## Polar metabolites in wild-type mouse hindbrain at postnatal day 22 (positive-mode LC-MS)

Hindbrains (pons, medulla, brainstem and cerebellum) were dissected whole from 22-day-old wild-type C57BL/6N mice and homogenized for untargeted metabolomics. They serve as age-matched controls for twitcher mice, which carry a galactosylceramidase mutation and model Krabbe disease, a demyelinating lysosomal storage disorder.

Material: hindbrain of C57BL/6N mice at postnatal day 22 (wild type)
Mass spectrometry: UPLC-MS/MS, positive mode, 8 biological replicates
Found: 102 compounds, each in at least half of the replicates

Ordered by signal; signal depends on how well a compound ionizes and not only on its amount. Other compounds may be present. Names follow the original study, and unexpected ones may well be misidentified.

Creatine; Choline; Glutamine; Glutamic acid; Nicotinamide; Leucine; Phenylalanine; Isoleucine; Valine; Proline; Tyrosine; Carnitine; Adenosine; Glycerophosphocholine; Methionine; Tryptophan; Glutathione disulfide; Phosphocholine; Xanthine.
N-Acetylaspartylglutamic acid; CAR 2:0; Glutathione; Arginine; LPE 22:6 (tentative); Spermidine; gamma-Glutamylglutamic acid; Pantothenic acid; 3-Dehydrocarnitine (tentative); Lysine; Guanosine; LPE 20:4 (tentative); Threonine; LPC 16:0; N-Acetylneuraminic acid; 5-Aminovaleric acid; Cytidine; AMP; Betaine.
Cysteine-glutathione disulfide; 4-Guanidinobutanoic acid; Creatinine; CAR 3:0; gamma-Glutamylglutamine; LPC 18:1 (tentative); LPC 18:1; LPC 18:0; Pipecolic acid; Argininosuccinic acid; Citrulline; N-Acetylglutamic acid; N-delta-Acetylornithine (tentative); Pyridoxal; CDP-choline; C-Glycosyltryptophan (tentative); LPC 16:0 (tentative); Pyroglutamine (tentative); 3-Hydroxyisovalerylcarnitine.
Deoxycarnitine; CMP; Spermine; 5'-Methylthioadenosine; N-Acetylglutamine; LPE 18:0; CDP-ethanolamine; LPE 16:0 (tentative); Isovalerylcarnitine; Glutamic acid 5-methyl ester; Homocitrulline; 1-Methylimidazoleacetic acid; LPC 20:4 (tentative); LPC 22:6 (tentative); 2'-AMP; N6-Acetyllysine; LPE 22:5 (tentative); LPE 18:2 (tentative); Stachydrine.
CAR 4:0; CAR 5:0; Ergothioneine; CAR 16:0; Glycylleucine; Isobutyrylcarnitine; Corticosterone; Hydroxybutyrylcarnitine (tentative); Serylleucine; Riboflavin; gamma-Glutamylleucine; Serylphenylalanine; GMP; 1-Methyladenosine; ADMA or SDMA; Phosphopantetheine; gamma-Glutamylphenylalanine; N6-Methyladenosine; Ophthalmic acid.
LPC 16:1 (tentative); Succinylcarnitine; gamma-Glutamyltyrosine; Xanthosine; Pro-Hyp-Pro; gamma-Glutamylthreonine (tentative); NAD+.

Creatine, choline, glutamine and glutamate dominate the signal, with branched-chain and aromatic amino acids close behind. Adenosine ranks much higher here than in some comparable samples; it can rise quickly after death as ATP breaks down, so its level partly reflects how fast tissue was frozen.